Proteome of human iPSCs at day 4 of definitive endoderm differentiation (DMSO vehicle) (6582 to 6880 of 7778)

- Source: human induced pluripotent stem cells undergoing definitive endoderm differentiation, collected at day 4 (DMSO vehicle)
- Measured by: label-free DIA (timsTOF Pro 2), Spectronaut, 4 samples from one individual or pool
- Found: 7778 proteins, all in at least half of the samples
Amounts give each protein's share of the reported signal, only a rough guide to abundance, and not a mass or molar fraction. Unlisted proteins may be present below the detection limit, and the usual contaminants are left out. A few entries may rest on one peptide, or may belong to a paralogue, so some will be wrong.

6582. PHC1 | 14 ppm
6583. EGFL7 | 14 ppm
6584. OBI1 | 14 ppm
6585. MCM10 | 14 ppm
6586. TRMT13 | 14 ppm
6587. LRP4 | 14 ppm
6588. ZDHHC7 | 14 ppm
6589. STARD8 | 14 ppm, detected in 3 of 4
6590. PTER | 14 ppm
6591. CAPN7 | 14 ppm
6592. EOGT | 14 ppm
6593. B3GLCT | 14 ppm
6594. MAFG | 14 ppm
6595. CACUL1 | 14 ppm
6596. JADE2 | 14 ppm
6597. MEF2D | 14 ppm
6598. ACBD6 | 14 ppm
6599. CCDC117 | 14 ppm
6600. BAG1 | 14 ppm
6601. CPZ | 14 ppm
6602. SRSF12 | 14 ppm
6603. PTK2B | 14 ppm, detected in 3 of 4
6604. ZNF90 | 14 ppm
6605. EGLN1 | 14 ppm
6606. SEZ6L2 | 14 ppm
6607. MYCBP2 | 14 ppm
6608. CACHD1 | 14 ppm
6609. RBL1 | 14 ppm
6610. WASHC2C | 14 ppm
6611. FBXO5 | 14 ppm
6612. CLSTN1 | 14 ppm
6613. MRTFA | 14 ppm
6614. DALRD3 | 14 ppm
6615. EPS8 | 14 ppm
6616. GSTCD | 14 ppm
6617. PLEKHG4B | 14 ppm
6618. ILRUN | 14 ppm
6619. GEMIN7 | 14 ppm
6620. UTF1 | 14 ppm, detected in 3 of 4
6621. NACC2 | 14 ppm
6622. FIGN | 14 ppm
6623. TAF5 | 14 ppm
6624. PLCXD1 | 13 ppm, detected in 3 of 4
6625. CHCHD6 | 13 ppm
6626. HERPUD2 | 13 ppm
6627. CRIP2 | 13 ppm
6628. RAD9A | 13 ppm
6629. DPH6 | 13 ppm
6630. CD58 | 13 ppm
6631. FBXO2 | 13 ppm
6632. INTS6L | 13 ppm
6633. WDR81 | 13 ppm
6634. ATP8A1 | 13 ppm
6635. MARF1 | 13 ppm
6636. ULK1 | 13 ppm
6637. HEATR5A | 13 ppm
6638. KIF3A | 13 ppm
6639. EPG5 | 13 ppm
6640. ST3GAL2 | 13 ppm
6641. NSMCE1 | 13 ppm
6642. ELP4 | 13 ppm
6643. JAK1 | 13 ppm
6644. TAF4B | 13 ppm
6645. DCP2 | 13 ppm
6646. ABCC11 | 13 ppm, detected in 3 of 4
6647. TGOLN2 | 13 ppm
6648. CYBC1 | 13 ppm
6649. BAIAP2L1 | 13 ppm
6650. JMJD1C | 13 ppm
6651. CDC42EP2 | 13 ppm
6652. ANKRD46 | 13 ppm
6653. ZNF787 | 13 ppm
6654. GTSE1 | 13 ppm
6655. THAP3 | 13 ppm, detected in 3 of 4
6656. TRIT1 | 13 ppm
6657. IAH1 | 13 ppm
6658. ATP11A | 13 ppm
6659. CHST12 | 13 ppm, detected in 3 of 4
6660. PNISR | 13 ppm
6661. LLPH | 13 ppm
6662. LRR1 | 13 ppm
6663. BMPR1A | 13 ppm
6664. ITPKC | 13 ppm
6665. DNAJA2 | 13 ppm
6666. TADA2B | 13 ppm
6667. CENPVL1/CENPVL3/CENPVL2 | 13 ppm
6668. ZP1 | 13 ppm, detected in 3 of 4
6669. ACVR2A | 13 ppm
6670. ABL2 | 13 ppm
6671. MAX | 13 ppm
6672. BBS1 | 13 ppm
6673. UVRAG | 13 ppm
6674. KAT5 | 13 ppm
6675. PRKAB2 | 13 ppm
6676. FAM8A1 | 13 ppm
6677. SDAD1 | 13 ppm
6678. NOS1 | 13 ppm, detected in 3 of 4
6679. VHL | 13 ppm
6680. REXO1L1P | 13 ppm, detected in 3 of 4
6681. TOB2 | 13 ppm, detected in 3 of 4
6682. PIK3CA | 13 ppm
6683. GAP43 | 13 ppm
6684. ATP1A3 | 13 ppm, detected in 3 of 4
6685. KLHL36 | 13 ppm
6686. HOGA1 | 13 ppm, detected in 2 of 4
6687. RND2 | 13 ppm
6688. ZNF616 | 13 ppm
6689. ANKRD1 | 13 ppm
6690. RAB20 | 13 ppm
6691. ABHD14B | 13 ppm
6692. STOM | 13 ppm, detected in 3 of 4
6693. ZNF668 | 13 ppm
6694. LARGE1 | 13 ppm
6695. ARHGEF5 | 13 ppm
6696. CCND1 | 13 ppm
6697. TXNDC16 | 13 ppm
6698. TADA1 | 13 ppm
6699. DPAGT1 | 13 ppm
6700. RRAS | 13 ppm
6701. AGAP1 | 13 ppm
6702. GPAM | 13 ppm
6703. H2BC20P/H2BC19P | 13 ppm, detected in 2 of 4
6704. BBS2 | 13 ppm
6705. KLHL42 | 13 ppm
6706. COA1 | 13 ppm
6707. SWAP70 | 13 ppm
6708. PHYH | 13 ppm
6709. TRMT61B | 13 ppm
6710. TBC1D1 | 13 ppm
6711. MAP3K1 | 13 ppm
6712. TNK2 | 13 ppm, detected in 3 of 4
6713. JAZF1 | 13 ppm
6714. ZNF330 | 13 ppm
6715. MT1H | 13 ppm
6716. GRK6 | 13 ppm
6717. APBB2 | 13 ppm
6718. TNS3 | 13 ppm
6719. UBXN2A | 13 ppm
6720. SNTB1 | 13 ppm
6721. SRD5A3 | 13 ppm
6722. KIAA0586 | 13 ppm
6723. TXN2 | 13 ppm
6724. FASTKD1 | 13 ppm
6725. HTRA1 | 13 ppm
6726. SKA2 | 13 ppm
6727. FBN3 | 13 ppm
6728. TMLHE | 13 ppm
6729. SUMO3 | 13 ppm
6730. SH3PXD2A | 13 ppm
6731. IL17RD | 13 ppm
6732. HAPLN3 | 13 ppm, detected in 3 of 4
6733. IBTK | 13 ppm
6734. AKAP10 | 13 ppm
6735. DGCR8 | 13 ppm
6736. MTFR1L | 13 ppm
6737. HS6ST1 | 13 ppm
6738. SLC22A3 | 13 ppm, detected in 2 of 4
6739. TPST1 | 13 ppm
6740. GTPBP10 | 13 ppm
6741. RECQL4 | 13 ppm
6742. HPCAL1 | 13 ppm, detected in 3 of 4
6743. REXO4 | 13 ppm
6744. ZNF189 | 13 ppm
6745. CEP55 | 13 ppm
6746. MICU2 | 13 ppm
6747. PARP16 | 13 ppm
6748. CCDC127 | 13 ppm
6749. KIF3C | 13 ppm
6750. TMEM30A | 13 ppm
6751. GPRC5B | 13 ppm
6752. DNAJB8 | 13 ppm
6753. SMG7 | 13 ppm
6754. RRN3 | 13 ppm
6755. CCNT1 | 13 ppm
6756. ZNF273 | 13 ppm
6757. FAM193B | 13 ppm
6758. ZCCHC17 | 13 ppm
6759. SH3RF1 | 13 ppm
6760. MTMR10 | 13 ppm
6761. CCDC8 | 13 ppm
6762. MON1B | 13 ppm
6763. NCBP2AS2 | 13 ppm
6764. USP1 | 13 ppm
6765. PPP1R3D | 13 ppm
6766. HIGD2A | 13 ppm
6767. STARD3 | 13 ppm
6768. UBE2L6 | 13 ppm
6769. UIMC1 | 13 ppm
6770. FBXO3 | 13 ppm
6771. SPON1 | 13 ppm, detected in 3 of 4
6772. RPS6KB1 | 13 ppm
6773. FAM228B | 12 ppm
6774. GDF3 | 12 ppm
6775. PARP4 | 12 ppm
6776. NET1 | 12 ppm
6777. IKZF4 | 12 ppm, detected in 3 of 4
6778. TMEM141 | 12 ppm
6779. EDRF1 | 12 ppm
6780. CCDC88C | 12 ppm
6781. COL6A3 | 12 ppm
6782. POLR3E | 12 ppm
6783. POP4 | 12 ppm
6784. SLC35A3 | 12 ppm
6785. PEA15 | 12 ppm
6786. LRSAM1 | 12 ppm
6787. ZNF672 | 12 ppm
6788. DNM1 | 12 ppm
6789. TTC39C | 12 ppm, detected in 3 of 4
6790. CAMK1 | 12 ppm
6791. ZCRB1 | 12 ppm
6792. TRIM36 | 12 ppm
6793. INPP5B | 12 ppm
6794. KBTBD8 | 12 ppm
6795. RINT1 | 12 ppm
6796. PEX13 | 12 ppm
6797. YPEL5 | 12 ppm
6798. PANX1 | 12 ppm
6799. PMEL | 12 ppm
6800. GALNT17 | 12 ppm
6801. FAM118A | 12 ppm
6802. PARP14 | 12 ppm
6803. IFI16 | 12 ppm
6804. LYRM4 | 12 ppm
6805. ERCC4 | 12 ppm
6806. CYB561D2 | 12 ppm
6807. ITM2C | 12 ppm
6808. POT1 | 12 ppm
6809. TAF3 | 12 ppm
6810. RAP1GAP2 | 12 ppm
6811. BLOC1S5 | 12 ppm
6812. CWC25 | 12 ppm
6813. GSTM3 | 12 ppm
6814. POMK | 12 ppm
6815. DCUN1D3 | 12 ppm
6816. ACADS | 12 ppm
6817. CLCN6 | 12 ppm
6818. ATG2B | 12 ppm
6819. PCSK9 | 12 ppm
6820. WDR59 | 12 ppm
6821. MYO18A | 12 ppm
6822. UPF3A | 12 ppm
6823. ZNF146 | 12 ppm
6824. ADGRL1 | 12 ppm
6825. SLC38A10 | 12 ppm
6826. SPHK2 | 12 ppm
6827. HJURP | 12 ppm
6828. FAM83F | 12 ppm
6829. RLIG1 | 12 ppm
6830. SLC35E2B | 12 ppm
6831. PIPOX | 12 ppm
6832. FHIP2A | 12 ppm
6833. DGLUCY | 12 ppm
6834. SLC25A26 | 12 ppm
6835. RNASET2 | 12 ppm
6836. PTRHD1 | 12 ppm
6837. GLUD2 | 12 ppm, detected in 3 of 4
6838. GALNT10 | 12 ppm
6839. BRK1 | 12 ppm
6840. RNASEH2B | 12 ppm
6841. D2HGDH | 12 ppm
6842. DYNC2I1 | 12 ppm
6843. SRGAP1 | 12 ppm
6844. NCAPD3 | 12 ppm
6845. COQ9 | 12 ppm
6846. EFCAB6 | 12 ppm
6847. SLC38A1 | 12 ppm, detected in 3 of 4
6848. GRTP1 | 12 ppm
6849. IMPACT | 12 ppm
6850. ZNF691 | 12 ppm, detected in 3 of 4
6851. PEX14 | 12 ppm
6852. MGAT5 | 12 ppm
6853. CNOT4 | 12 ppm
6854. S100PBP | 12 ppm
6855. TRAM2 | 12 ppm, detected in 3 of 4
6856. GALK2 | 12 ppm
6857. PTS | 12 ppm
6858. PIP4P2 | 12 ppm
6859. IRF2BP2 | 12 ppm
6860. CAMSAP2 | 12 ppm
6861. RAD54L | 12 ppm
6862. SMAD6 | 12 ppm
6863. SGSM3 | 12 ppm
6864. SEMA5A | 12 ppm
6865. SHARPIN | 12 ppm
6866. VWF | 12 ppm
6867. STIL | 12 ppm
6868. FOXP4 | 12 ppm
6869. MED6 | 12 ppm
6870. SDR39U1 | 12 ppm
6871. GATC | 12 ppm
6872. HPSE | 12 ppm, detected in 3 of 4
6873. ACP6 | 12 ppm, detected in 3 of 4
6874. SMC1B | 12 ppm
6875. SARAF | 12 ppm
6876. SLC12A5 | 12 ppm
6877. CTU1 | 12 ppm
6878. MT1F | 12 ppm
6879. MLF1 | 12 ppm
6880. PRMT9 | 12 ppm